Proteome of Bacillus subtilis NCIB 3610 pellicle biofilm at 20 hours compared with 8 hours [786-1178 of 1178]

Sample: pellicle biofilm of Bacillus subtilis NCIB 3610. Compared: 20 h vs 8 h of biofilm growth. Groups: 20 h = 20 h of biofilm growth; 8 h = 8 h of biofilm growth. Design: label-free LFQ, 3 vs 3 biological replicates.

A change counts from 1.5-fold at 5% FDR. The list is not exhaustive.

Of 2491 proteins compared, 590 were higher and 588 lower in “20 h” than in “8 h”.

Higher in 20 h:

| Symbol | Description | Factor | Same direction in |
| --- | --- | --- | --- |
| yhaQ | Uncharacterized ABC transporter ATP-binding protein YhaQ | 2x | 3/3 |
| pepF | Oligopeptidase PepF | 2x | 3/3 |
| ytpA | Phospholipase YtpA | 2x | 3/3 |
| yttA | Uncharacterized membrane protein YttA | 2x | 3/3 |
| ribH | 6,7-dimethyl-8-ribityllumazine synthase | 2x | 3/3 |
| tnrA | HTH-type transcriptional regulator TnrA | 2x | 3/3 |
| pdxS | Pyridoxal 5'-phosphate synthase subunit PdxS | 2x | 3/3 |
| gabD | Succinate-semialdehyde dehydrogenase [NADP(+)] | 2x | 3/3 |
| sdpA | Sporulation-delaying protein SdpA | 2x | 3/3 |
| degU | Transcriptional regulatory protein DegU | 2x | 3/3 |
| ywbO | Uncharacterized protein YwbO | 2x | 3/3 |
| gpsB | Cell cycle protein GpsB | 2x | 3/3 |
| yhfF | Uncharacterized protein YhfF | 2x | 3/3 |
| yyaP | Uncharacterized protein YyaP | 2x | 3/3 |
| ycdB | Uncharacterized protein YcdB | 2x | 3/3 |
| pksF | Polyketide biosynthesis malonyl-ACP decarboxylase PksF | 2x | 3/3 |
| gltB | Glutamate synthase [NADPH] small chain | 2x | 3/3 |
| yopS | SPbeta prophage-derived uncharacterized HTH-type transcriptional regulator YopS | 1.9x | 3/3 |
| swrC | Swarming motility protein SwrC | 1.9x | 3/3 |
| skfH | Thioredoxin-like protein SkfH | 1.9x | 3/3 |
| pxpA | 5-oxoprolinase subunit A | 1.9x | 3/3 |
| yvcQ | Sensor histidine kinase YvcQ | 1.9x | 3/3 |
| pksC | Polyketide biosynthesis malonyl CoA-acyl carrier protein transacylase PksC | 1.9x | 3/3 |
| yqgV | UPF0045 protein YqgV | 1.9x | 3/3 |
| yvrO | Uncharacterized ABC transporter ATP-binding protein YvrO | 1.9x | 3/3 |
| glvA | Maltose-6'-phosphate glucosidase | 1.9x | 3/3 |
| kamA | L-lysine 2,3-aminomutase | 1.9x | 3/3 |
| sigI | RNA polymerase sigma factor SigI | 1.9x | 3/3 |
| pksI | Bacillaene synthase decarboxylase PksI | 1.9x | 3/3 |
| yoeA | Probable multidrug resistance protein YoeA | 1.9x | 3/3 |
| pksB | Probable polyketide biosynthesis zinc-dependent hydrolase PksB | 1.9x | 3/3 |
| ctaD | Cytochrome c oxidase subunit 1 | 1.9x | 3/3 |
| ywqF | UDP-glucose 6-dehydrogenase YwqF | 1.9x | 3/3 |
| ribBA | Riboflavin biosynthesis protein RibBA | 1.9x | 3/3 |
| guaC | GMP reductase | 1.9x | 3/3 |
| yczJ | Uncharacterized protein YczJ | 1.9x | 3/3 |
| ywrO | General stress protein 14 | 1.9x | 3/3 |
| ahpC | Alkyl hydroperoxide reductase C | 1.9x | 3/3 |
| clpE | ATP-dependent Clp protease ATP-binding subunit ClpE | 1.9x | 3/3 |
| sufS | Cysteine desulfurase SufS | 1.9x | 3/3 |
| yrpB | Probable nitronate monooxygenase | 1.9x | 3/3 |
| ytcJ | Putative amidohydrolase YtcJ | 1.9x | 3/3 |
| opcR | HTH-type transcriptional repressor OpcR | 1.9x | 3/3 |
| spoIID | Stage II sporulation protein D | 1.9x | 3/3 |
| yvcJ | Nucleotide-binding protein YvcJ | 1.8x | 3/3 |
| msrB | Peptide methionine sulfoxide reductase MsrB | 1.8x | 3/3 |
| ytxO | Uncharacterized protein YtxO | 1.8x | 3/3 |
| yneT | Uncharacterized protein YneT | 1.8x | 3/3 |
| ruvB | Holliday junction branch migration complex subunit RuvB | 1.8x | 3/3 |
| ydhJ | Uncharacterized protein YdhJ | 1.8x | 3/3 |
| yvgN | Glyoxal reductase | 1.8x | 3/3 |
| yokI | Toxin YokI | 1.8x | 3/3 |
| ywqE | Tyrosine-protein phosphatase YwqE | 1.8x | 3/3 |
| yuxL | Uncharacterized peptidase YuxL | 1.8x | 3/3 |
| yqkD | Uncharacterized protein YqkD | 1.8x | 3/3 |
| tal | Transaldolase | 1.8x | 3/3 |
| bglH | Aryl-phospho-beta-D-glucosidase BglH | 1.8x | 3/3 |
| yphF | Uncharacterized protein YphF | 1.8x | 3/3 |
| defB | Peptide deformylase 2 | 1.8x | 3/3 |
| fhuB | Iron(3+)-hydroxamate import system permease protein FhuB | 1.8x | 3/3 |
| yerC | Uncharacterized protein YerC | 1.8x | 3/3 |
| yokJ | Immunity protein YokJ | 1.8x | 3/3 |
| licT | Transcription antiterminator LicT | 1.8x | 3/3 |
| bmrR | Multidrug-efflux transporter 1 regulator | 1.8x | 3/3 |
| ydbN | Uncharacterized protein YdbN | 1.8x | 3/3 |
| yitI | Uncharacterized N-acetyltransferase YitI | 1.8x | 3/3 |
| gcvH | Glycine cleavage system H protein | 1.8x | 3/3 |
| kinD | Sporulation kinase D | 1.8x | 3/3 |
| melA | Alpha-galactosidase | 1.8x | 3/3 |
| murQ | N-acetylmuramic acid 6-phosphate etherase | 1.8x | 3/3 |
| rpoY | DNA-directed RNA polymerase subunit epsilon | 1.8x | 3/3 |
| yybB | Probable metallo-hydrolase YybB | 1.8x | 3/3 |
| queF | NADPH-dependent 7-cyano-7-deazaguanine reductase | 1.8x | 3/3 |
| yojF | Uncharacterized protein YojF | 1.8x | 3/3 |
| ywlG | UPF0340 protein YwlG | 1.8x | 3/3 |
| RBAM_015500 | Putative regulatory protein RBAM_015500 | 1.8x | 3/3 |
| yhaA | Putative amidohydrolase YhaA | 1.7x | 3/3 |
| ybbF | Putative PTS system EIIBC component YbbF | 1.7x | 3/3 |
| yqjE | Uncharacterized protein YqjE | 1.7x | 3/3 |
| ydjF | Phage shock protein A homolog | 1.7x | 3/3 |
| yqcF | Immunity protein YqcF | 1.7x | 3/3 |
| lysC | Aspartokinase 2 | 1.7x | 3/3 |
| rarA | Replication-associated recombination protein A | 1.7x | 3/3 |
| galM | Aldose 1-epimerase | 1.7x | 3/3 |
| yraA | Putative cysteine protease YraA | 1.7x | 3/3 |
| ypmQ | SCO1 protein homolog | 1.7x | 3/3 |
| vpr | Minor extracellular protease Vpr | 1.7x | 3/3 |
| sufB | Iron-sulfur cluster assembly protein SufB | 1.7x | 3/3 |
| yitS | DegV domain-containing protein YitS | 1.7x | 3/3 |
| purL | Phosphoribosylformylglycinamidine synthase subunit PurL | 1.7x | 3/3 |
| nap | Uncharacterized carboxylesterase nap | 1.7x | 3/3 |
| aadK | Aminoglycoside 6-adenylyltransferase | 1.7x | 3/3 |
| ssuA | Putative aliphatic sulfonates-binding protein | 1.7x | 3/3 |
| yopA | SPbeta prophage-derived uncharacterized protein YopA | 1.7x | 3/3 |
| yppE | Uncharacterized protein YppE | 1.7x | 3/3 |
| yvzJ | Uncharacterized lipoprotein YvzJ | 1.7x | 3/3 |
| cdaR | CdaA regulatory protein CdaR | 1.7x | 3/3 |
| purS | Phosphoribosylformylglycinamidine synthase subunit PurS | 1.7x | 3/3 |
| yqxJ | Uncharacterized protein YqxJ | 1.7x | 3/3 |
| rapB | Response regulator aspartate phosphatase B | 1.7x | 3/3 |
| yqeY | Uncharacterized protein YqeY | 1.7x | 3/3 |
| yxjH | Uncharacterized protein YxjH | 1.7x | 3/3 |
| glyA | Serine hydroxymethyltransferase | 1.7x | 3/3 |
| ycsN | Uncharacterized oxidoreductase YcsN | 1.7x | 3/3 |
| purN | Phosphoribosylglycinamide formyltransferase | 1.7x | 3/3 |
| bioK | L-Lysine--8-amino-7-oxononanoate transaminase | 1.7x | 3/3 |
| ygaN | Uncharacterized protein YgaN | 1.7x | 3/3 |
| putR | Proline-responsive transcriptional activator PutR | 1.7x | 3/3 |
| ccpN | Transcriptional repressor CcpN | 1.7x | 3/3 |
| thrZ | Threonine--tRNA ligase 2 | 1.7x | 3/3 |
| yisR | Uncharacterized HTH-type transcriptional regulator YisR | 1.7x | 3/3 |
| polX | DNA polymerase/3'-5' exonuclease PolX | 1.6x | 3/3 |
| kinA | Sporulation kinase A | 1.6x | 3/3 |
| yjcH | Uncharacterized protein YjcH | 1.6x | 3/3 |
| yqjY | Uncharacterized protein YqjY | 1.6x | 3/3 |
| yjoB | Uncharacterized ATPase YjoB | 1.6x | 3/3 |
| yojK | Uncharacterized UDP-glucosyltransferase YojK | 1.6x | 3/3 |
| folK | 2-amino-4-hydroxy-6-hydroxymethyldihydropteridine pyrophosphokinase | 1.6x | 3/3 |
| dsdA | Probable D-serine dehydratase | 1.6x | 3/3 |
| yqiT | Leucine dehydrogenase | 1.6x | 3/3 |
| misCB | Membrane protein insertase MisCB | 1.6x | 3/3 |
| ytkL | UPF0173 metal-dependent hydrolase YtkL | 1.6x | 3/3 |
| yvfU | Uncharacterized transcriptional regulatory protein YvfU | 1.6x | 3/3 |
| sufD | Iron-sulfur cluster assembly protein SufD | 1.6x | 3/3 |
| mtnA | Methylthioribose-1-phosphate isomerase | 1.6x | 3/3 |
| yrdA | Uncharacterized protein YrdA | 1.6x | 3/3 |
| ddl | D-alanine--D-alanine ligase | 1.6x | 3/3 |
| disA | DNA integrity scanning protein DisA | 1.6x | 3/3 |
| fra | Intracellular iron chaperone frataxin | 1.6x | 3/3 |
| brxB | Bacilliredoxin BrxB | 1.6x | 3/3 |
| yitJ | Bifunctional homocysteine S-methyltransferase/5,10-methylenetetrahydrofolate reductase | 1.6x | 3/3 |
| mapB | Methionine aminopeptidase 2 | 1.6x | 3/3 |
| htrA | Serine protease Do-like HtrA | 1.6x | 3/3 |
| yabD | Uncharacterized metal-dependent hydrolase YabD | 1.6x | 3/3 |
| yhzC | Uncharacterized protein YhzC | 1.6x | 3/3 |
| yqgN | Uncharacterized protein YqgN | 1.6x | 3/3 |
| rnz | Ribonuclease Z | 1.6x | 3/3 |
| yraN | Uncharacterized HTH-type transcriptional regulator YraN | 1.6x | 3/3 |
| rsbT | Serine/threonine-protein kinase RsbT | 1.6x | 3/3 |
| ywlF | Putative sugar phosphate isomerase YwlF | 1.6x | 3/3 |
| cdaA | Cyclic di-AMP synthase CdaA | 1.6x | 3/3 |
| upp | Uracil phosphoribosyltransferase | 1.6x | 3/3 |
| hutU | Urocanate hydratase | 1.6x | 3/3 |
| mccB | Cystathionine gamma-lyase | 1.6x | 3/3 |
| ywlE | Protein-arginine-phosphatase | 1.6x | 3/3 |
| tpiA | Triosephosphate isomerase | 1.6x | 3/3 |
| ywpJ | Phosphatase YwpJ | 1.6x | 3/3 |
| ydaB | Putative acyl--CoA ligase YdaB | 1.6x | 3/3 |
| sufC | Vegetative protein 296 | 1.6x | 3/3 |
| alkA | DNA-3-methyladenine glycosylase | 1.6x | 3/3 |
| nsrR | HTH-type transcriptional regulator NsrR | 1.6x | 3/3 |
| mleA | NAD-dependent malic enzyme 1 | 1.6x | 3/3 |
| yqhT | Uncharacterized peptidase YqhT | 1.6x | 3/3 |
| ysdB | Sigma-w pathway protein YsdB | 1.6x | 3/3 |
| efeU | Iron permease EfeU | 1.6x | 3/3 |
| yheG | Uncharacterized protein YheG | 1.6x | 3/3 |
| yxeI | Penicillin V acylase | 1.6x | 3/3 |
| yceH | Uncharacterized protein YceH | 1.6x | 3/3 |
| iolS | Aldo-keto reductase IolS | 1.6x | 3/3 |
| galE | UDP-glucose 4-epimerase | 1.6x | 3/3 |
| yuzD | Putative disulfide oxidoreductase YuzD | 1.6x | 3/3 |
| ydiF | Putative ATP-binding protein YdiF | 1.6x | 3/3 |
| folD | Bifunctional protein FolD | 1.6x | 3/3 |
| ylmE | Pyridoxal phosphate homeostasis protein | 1.6x | 3/3 |
| ffh | Signal recognition particle protein | 1.6x | 3/3 |
| minD | Septum site-determining protein MinD | 1.5x | 3/3 |
| thiM | Hydroxyethylthiazole kinase | 1.5x | 3/3 |
| ydbC | Uncharacterized protein YdbC | 1.5x | 3/3 |
| yxiE | Universal stress protein YxiE | 1.5x | 3/3 |
| metI | Cystathionine gamma-synthase/O-acetylhomoserine (thiol)-lyase | 1.5x | 3/3 |
| menB | 1,4-dihydroxy-2-naphthoyl-CoA synthase | 1.5x | 3/3 |
| yxjL | Uncharacterized transcriptional regulatory protein YxjL | 1.5x | 3/3 |
| ycxB | Uncharacterized protein YcxB | 1.5x | 3/3 |
| immR | HTH-type transcriptional regulator ImmR | 1.5x | 3/3 |
| pgi | Glucose-6-phosphate isomerase | 1.5x | 3/3 |
| ydgF | Uncharacterized transporter YdgF | 1.5x | 3/3 |
| noc | Nucleoid occlusion protein | 1.5x | 3/3 |
| sfp | 4'-phosphopantetheinyl transferase Sfp | 1.5x | 3/3 |
| ypeP | Uncharacterized protein YpeP | 1.5x | 3/3 |
| bceA | Bacitracin export ATP-binding protein BceA | 1.5x | 3/3 |
| iolU | scyllo-inositol 2-dehydrogenase (NADP(+)) IolU | 1.5x | 3/3 |
| ydeF | Uncharacterized HTH-type transcriptional regulator YdeF | 1.5x | 3/3 |
| yopC | Putative toxin YopC | 1.5x | 3/3 |
| yczG | Uncharacterized HTH-type transcriptional regulator YczG | 1.5x | 3/3 |
| ylaL | Uncharacterized protein YlaL | 1.5x | 3/3 |
| ypwA | Carboxypeptidase 1 | 1.5x | 3/3 |
| cssR | Transcriptional regulatory protein CssR | 1.5x | 3/3 |
| oppF | Oligopeptide transport ATP-binding protein OppF | 1.5x | 3/3 |
| nagA | N-acetylglucosamine-6-phosphate deacetylase | 1.5x | 3/3 |
| sinR | HTH-type transcriptional regulator SinR | 1.5x | 3/3 |
| sunS | Glycosyltransferase SunS | 1.5x | 3/3 |
| ykuI | Uncharacterized EAL-domain containing protein YkuI | 1.5x | 3/3 |
| opuBA | Choline transport ATP-binding protein OpuBA | 1.5x | 3/3 |
| yvcI | Uncharacterized Nudix hydrolase YvcI | 1.5x | 3/3 |
| etfB | Electron transfer flavoprotein subunit beta | 1.5x | 3/3 |
| yuiD | Uncharacterized membrane protein YuiD | 1.5x | 3/3 |

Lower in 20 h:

| Gene name | Protein name | Factor | Same direction in |
| --- | --- | --- | --- |
| yvyI | Putative mannose-6-phosphate isomerase YvyI | 1.9x | 3/3 |
| rulQ | RNA-binding protein YlxQ | 1.9x | 3/3 |
| ydiP | Type II methyltransferase M2.BsuMI | 1.9x | 3/3 |
| lytA | Membrane-bound protein LytA | 1.9x | 3/3 |
| ydjG | Uncharacterized protein YdjG | 1.9x | 3/3 |
| lipL | Octanoyl-[GcvH]:protein N-octanoyltransferase | 1.9x | 3/3 |
| resE | Sensor histidine kinase ResE | 1.9x | 3/3 |
| ytnA | Uncharacterized amino acid permease YtnA | 1.9x | 3/3 |
| rsmE | Ribosomal RNA small subunit methyltransferase E | 1.9x | 3/3 |
| albD | Antilisterial bacteriocin subtilosin biosynthesis protein AlbD | 1.9x | 3/3 |
| mtlD | Mannitol-1-phosphate 5-dehydrogenase | 1.9x | 3/3 |
| tcyA | L-cystine-binding protein TcyA | 1.9x | 3/3 |
| ybgG | Homocysteine S-methyltransferase YbgG | 1.9x | 3/3 |
| dltC | D-alanyl carrier protein | 1.9x | 3/3 |
| trpC | Indole-3-glycerol phosphate synthase | 1.9x | 3/3 |
| ilvK | Branched-chain-amino-acid aminotransferase 2 | 1.9x | 3/3 |
| accB | Biotin carboxyl carrier protein of acetyl-CoA carboxylase | 1.9x | 3/3 |
| thiI | Probable tRNA sulfurtransferase | 1.9x | 3/3 |
| scmL | S-(2-succino)cysteine N-acetyltransferase | 1.9x | 3/3 |
| trpD | Anthranilate phosphoribosyltransferase | 1.9x | 3/3 |
| htpX | Protease HtpX homolog | 1.9x | 3/3 |
| yutJ | NADH dehydrogenase-like protein YutJ | 1.9x | 3/3 |
| secY | Protein translocase subunit SecY | 1.9x | 3/3 |
| ytnM | Probable membrane transporter protein YtnM | 1.9x | 3/3 |
| ypiP | Uncharacterized protein YpiP | 1.9x | 3/3 |
| uppP | Undecaprenyl-diphosphatase | 1.9x | 3/3 |
| natA | ABC transporter ATP-binding protein NatA | 1.9x | 2/2 |
| argH | Argininosuccinate lyase | 1.9x | 3/3 |
| ydeM | Uncharacterized protein YdeM | 1.9x | 3/3 |
| menF | Isochorismate synthase MenF | 1.8x | 3/3 |
| yxiS | Uncharacterized protein YxiS | 1.8x | 3/3 |
| ackA | Acetate kinase | 1.8x | 3/3 |
| cca | CCA-adding enzyme | 1.8x | 3/3 |
| yuiF | Putative amino acid transporter YuiF | 1.8x | 3/3 |
| ylxF | FlaA locus 22.9 kDa protein | 1.8x | 3/3 |
| citA | Citrate synthase 1 | 1.8x | 3/3 |
| lytE | Probable peptidoglycan endopeptidase LytE | 1.8x | 3/3 |
| sftA | DNA translocase SftA | 1.8x | 3/3 |
| rsmG | Ribosomal RNA small subunit methyltransferase G | 1.8x | 3/3 |
| cggR | Central glycolytic genes regulator | 1.8x | 3/3 |
| cheR | Chemotaxis protein methyltransferase | 1.8x | 3/3 |
| tcyP | L-cystine uptake protein TcyP | 1.8x | 3/3 |
| rsbV | Anti-sigma-B factor antagonist | 1.8x | 3/3 |
| yjbC | Putative acetyltransferase YjbC | 1.8x | 3/3 |
| sigL | RNA polymerase sigma-54 factor | 1.8x | 3/3 |
| yncE | Uncharacterized protein YncE | 1.8x | 3/3 |
| sipT | Signal peptidase I T | 1.8x | 3/3 |
| ytxH | Uncharacterized protein YtxH | 1.8x | 3/3 |
| yfmL | Probable ATP-dependent RNA helicase YfmL | 1.8x | 3/3 |
| yydC | Uncharacterized protein YydC | 1.8x | 2/2 |
| yfnB | Putative HAD-hydrolase YfnB | 1.8x | 3/3 |
| ytbE | Uncharacterized oxidoreductase YtbE | 1.8x | 3/3 |
| mrnC | Mini-ribonuclease 3 | 1.8x | 3/3 |
| wapA | tRNA nuclease WapA | 1.8x | 3/3 |
| fabHA | Beta-ketoacyl-[acyl-carrier-protein] synthase III 1 | 1.8x | 3/3 |
| adk | Adenylate kinase | 1.8x | 3/3 |
| ywnC | Uncharacterized protein YwnC | 1.8x | 3/3 |
| yvyE | IMPACT family member YvyE | 1.8x | 3/3 |
| trpB | Tryptophan synthase beta chain | 1.8x | 3/3 |
| infA | Translation initiation factor IF-1 | 1.8x | 3/3 |
| nin | DNA-entry nuclease inhibitor | 1.8x | 3/3 |
| thiN | Thiamine pyrophosphokinase | 1.8x | 3/3 |
| ecfT | Energy-coupling factor transporter transmembrane protein EcfT | 1.8x | 3/3 |
| yvkB | Uncharacterized HTH-type transcriptional regulator YvkB | 1.8x | 3/3 |
| ybcF | Putative carbonic anhydrase-like protein YbcF | 1.8x | 3/3 |
| yxeO | Probable amino-acid import ATP-binding protein YxeO | 1.8x | 3/3 |
| bshA | N-acetyl-alpha-D-glucosaminyl L-malate synthase | 1.8x | 3/3 |
| yddM | Uncharacterized protein YddM | 1.8x | 3/3 |
| engB | Probable GTP-binding protein EngB | 1.8x | 3/3 |
| yjqA | Uncharacterized protein YjqA | 1.8x | 3/3 |
| speH | S-adenosylmethionine decarboxylase proenzyme | 1.8x | 3/3 |
| glcR | HTH-type transcriptional repressor GlcR | 1.8x | 3/3 |
| bacA | Prephenate decarboxylase | 1.7x | 3/3 |
| ydaG | General stress protein 26 | 1.7x | 3/3 |
| yqeM | Putative methyltransferase YqeM | 1.7x | 3/3 |
| yetN | Uncharacterized protein YetN | 1.7x | 3/3 |
| resA | Thiol-disulfide oxidoreductase ResA | 1.7x | 3/3 |
| gltR | HTH-type transcriptional regulator GltR | 1.7x | 3/3 |
| fruK | 1-phosphofructokinase | 1.7x | 3/3 |
| yqzD | Uncharacterized protein YqzD | 1.7x | 3/3 |
| yhaO | Uncharacterized metallophosphoesterase YhaO | 1.7x | 3/3 |
| ykaA | UPF0111 protein YkaA | 1.7x | 3/3 |
| yhcH | Uncharacterized ABC transporter ATP-binding protein YhcH | 1.7x | 3/3 |
| birA | Bifunctional ligase/repressor BirA | 1.7x | 3/3 |
| ylbH | Putative rRNA methyltransferase YlbH | 1.7x | 3/3 |
| ypcP | 5'-3' exonuclease | 1.7x | 3/3 |
| brxC | Monothiol bacilliredoxin BrxC | 1.7x | 3/3 |
| ylyB | Uncharacterized RNA pseudouridine synthase YlyB | 1.7x | 3/3 |
| yitQ | Uncharacterized protein YitQ | 1.7x | 3/3 |
| pcrA | ATP-dependent DNA helicase PcrA | 1.7x | 3/3 |
| apt | Adenine phosphoribosyltransferase | 1.7x | 3/3 |
| yneF | UPF0154 protein YneF | 1.7x | 3/3 |
| lytG | Exo-glucosaminidase LytG | 1.7x | 3/3 |
| csoR | Copper-sensing transcriptional repressor CsoR | 1.7x | 3/3 |
| rplJ | Large ribosomal subunit protein uL10 | 1.7x | 3/3 |
| sirB | Sirohydrochlorin ferrochelatase | 1.7x | 3/3 |
| guaA | GMP synthase [glutamine-hydrolyzing] | 1.7x | 3/3 |
| sirC | Precorrin-2 dehydrogenase | 1.7x | 3/3 |
| valS | Valine--tRNA ligase | 1.7x | 3/3 |
| parE | DNA topoisomerase 4 subunit B | 1.7x | 3/3 |
| yfkC | Uncharacterized MscS family protein YfkC | 1.7x | 2/2 |
| rnhB | Ribonuclease HII | 1.7x | 3/3 |
| ccdB | Protein CcdB | 1.7x | 3/3 |
| tagD | Glycerol-3-phosphate cytidylyltransferase | 1.7x | 3/3 |
| ywoF | Uncharacterized protein YwoF | 1.7x | 3/3 |
| plsC | 1-acyl-sn-glycerol-3-phosphate acyltransferase | 1.7x | 3/3 |
| qcrB | Menaquinol:cytochrome c reductase cytochrome b subunit | 1.7x | 3/3 |
| yvyD | Ribosome hibernation promotion factor | 1.7x | 3/3 |
| nrdE | Ribonucleoside-diphosphate reductase subunit alpha | 1.7x | 3/3 |
| ytxK | Uncharacterized protein YtxK | 1.7x | 3/3 |
| yrvD | Uncharacterized protein YrvD | 1.7x | 3/3 |
| rpmD | Large ribosomal subunit protein uL30 | 1.7x | 3/3 |
| yjbL | UPF0738 protein YjbL | 1.7x | 3/3 |
| yfkN | Trifunctional nucleotide phosphoesterase protein YfkN | 1.7x | 3/3 |
| ggaB | Minor teichoic acid biosynthesis protein GgaB | 1.7x | 3/3 |
| fbp | Fructose-1,6-bisphosphatase class 3 | 1.7x | 3/3 |
| speB | Agmatinase | 1.7x | 3/3 |
| hepS | Heptaprenyl diphosphate synthase component 1 | 1.7x | 3/3 |
| ispD | 2-C-methyl-D-erythritol 4-phosphate cytidylyltransferase | 1.7x | 3/3 |
| bmr3 | Multidrug resistance protein 3 | 1.7x | 3/3 |
| rimP | Ribosome maturation factor RimP | 1.7x | 3/3 |
| clsA | Major cardiolipin synthase ClsA | 1.6x | 3/3 |
| yabA | Replication initiation control protein YabA | 1.6x | 3/3 |
| rbsB | Ribose import binding protein RbsB | 1.6x | 3/3 |
| yugG | Uncharacterized HTH-type transcriptional regulator YugG | 1.6x | 3/3 |
| yqhP | Uncharacterized protein YqhP | 1.6x | 3/3 |
| yhcX | Probable hydrolase YhcX | 1.6x | 3/3 |
| yozC | Uncharacterized protein YozC | 1.6x | 3/3 |
| radA | DNA repair protein RadA | 1.6x | 3/3 |
| ytcD | Uncharacterized HTH-type transcriptional regulator YtcD | 1.6x | 3/3 |
| queC | 7-cyano-7-deazaguanine synthase | 1.6x | 3/3 |
| gamR | HTH-type transcriptional repressor GamR | 1.6x | 3/3 |
| yhcW | Putative phosphatase YhcW | 1.6x | 3/3 |
| epsE | Putative glycosyltransferase EpsE | 1.6x | 3/3 |
| yetL | HTH-type transcriptional repressor YetL | 1.6x | 3/3 |
| ligA | DNA ligase | 1.6x | 3/3 |
| nadD | Nicotinate-nucleotide adenylyltransferase | 1.6x | 3/3 |
| cgoX | Coproporphyrinogen III oxidase | 1.6x | 3/3 |
| cgeE | Uncharacterized N-acetyltransferase CgeE | 1.6x | 3/3 |
| ypmS | Uncharacterized protein YpmS | 1.6x | 3/3 |
| ycbN | Uncharacterized ABC transporter ATP-binding protein YcbN | 1.6x | 3/3 |
| ysoA | TPR repeat-containing protein YsoA | 1.6x | 3/3 |
| mntR | HTH-type transcriptional regulator MntR | 1.6x | 3/3 |
| lutR | HTH-type transcriptional regulator LutR | 1.6x | 3/3 |
| scmK | N-acetyl-S-(2-succino)cysteine monooxygenase | 1.6x | 3/3 |
| yckB | Probable ABC transporter extracellular-binding protein YckB | 1.6x | 3/3 |
| csrA | Translational regulator CsrA | 1.6x | 3/3 |
| rnjB | Ribonuclease J2 | 1.6x | 3/3 |
| appC | Oligopeptide transport system permease protein AppC | 1.6x | 3/3 |
| yvbJ | Uncharacterized membrane protein YvbJ | 1.6x | 3/3 |
| folC | Dihydrofolate synthase/folylpolyglutamate synthase | 1.6x | 3/3 |
| efeB | Deferrochelatase | 1.6x | 3/3 |
| smc | Chromosome partition protein Smc | 1.6x | 3/3 |
| ymfC | Uncharacterized HTH-type transcriptional regulator YmfC | 1.6x | 3/3 |
| mnmM | tRNA (mnm(5)s(2)U34)-methyltransferase | 1.6x | 3/3 |
| yxiD | Toxin YxiD | 1.6x | 3/3 |
| asnB | Asparagine synthetase [glutamine-hydrolyzing] 1 | 1.6x | 3/3 |
| ywdF | Uncharacterized glycosyltransferase YwdF | 1.6x | 3/3 |
| rplV | Large ribosomal subunit protein uL22 | 1.6x | 3/3 |
| mtrB | Transcription attenuation protein MtrB | 1.6x | 3/3 |
| rplC | Large ribosomal subunit protein uL3 | 1.6x | 3/3 |
| dxr | 1-deoxy-D-xylulose 5-phosphate reductoisomerase | 1.6x | 3/3 |
| murC | UDP-N-acetylmuramate--L-alanine ligase | 1.6x | 3/3 |
| ybaJ | Uncharacterized methyltransferase YbaJ | 1.6x | 3/3 |
| rsfS | Ribosomal silencing factor RsfS | 1.6x | 3/3 |
| ytlQ | Uncharacterized protein YtlQ | 1.5x | 3/3 |
| yobI | Uncharacterized membrane protein YobI | 1.5x | 3/3 |
| rimM | Ribosome maturation factor RimM | 1.5x | 3/3 |
| defA | Peptide deformylase 1 | 1.5x | 3/3 |
| cotF | Spore coat protein F | 1.5x | 3/3 |
| yukC | ESX secretion system protein YukC | 1.5x | 3/3 |
| truA | tRNA pseudouridine synthase A | 1.5x | 3/3 |
| pyrG | CTP synthase | 1.5x | 3/3 |
| dnaC | Replicative DNA helicase DnaC | 1.5x | 3/3 |
| moaC | Cyclic pyranopterin monophosphate synthase | 1.5x | 3/3 |
| ysmA | Uncharacterized protein YsmA | 1.5x | 3/3 |
| ydgI | Putative NAD(P)H nitroreductase YdgI | 1.5x | 3/3 |
| gutB | Sorbitol dehydrogenase | 1.5x | 3/3 |
| yerO | Uncharacterized HTH-type transcriptional regulator YerO | 1.5x | 3/3 |
| yneP | Putative acyl-CoA thioesterase YneP | 1.5x | 3/3 |
| dus1 | Probable tRNA-dihydrouridine synthase 1 | 1.5x | 3/3 |
| yokF | SPbeta prophage-derived endonuclease YokF | 1.5x | 3/3 |
| yhgD | Uncharacterized HTH-type transcriptional regulator YhgD | 1.5x | 3/3 |
| yqxD | UPF0178 protein YqxD | 1.5x | 3/3 |
| yopR | SPbeta prophage-derived uncharacterized protein YopR | 1.5x | 3/3 |
| hemD | Uroporphyrinogen-III synthase | 1.5x | 3/3 |
| lepA | Elongation factor 4 | 1.5x | 3/3 |
| yxiB | Protein YxiB | 1.5x | 3/3 |
| sul | Dihydropteroate synthase | 1.5x | 3/3 |
| yerH | Uncharacterized lipoprotein YerH | 1.5x | 3/3 |
| ypbG | Uncharacterized protein YpbG | 1.5x | 3/3 |
| spo0B | Sporulation initiation phosphotransferase B | 1.5x | 3/3 |
| kbl | 8-amino-7-oxononanoate synthase 1 | 1.5x | 3/3 |
| era | GTPase Era | 1.5x | 3/3 |
| rplX | Large ribosomal subunit protein uL24 | 1.5x | 3/3 |
| ymaE | Uncharacterized protein YmaE | 1.5x | 3/3 |
| fabI | Enoyl-[acyl-carrier-protein] reductase [NADH] FabI | 1.5x | 3/3 |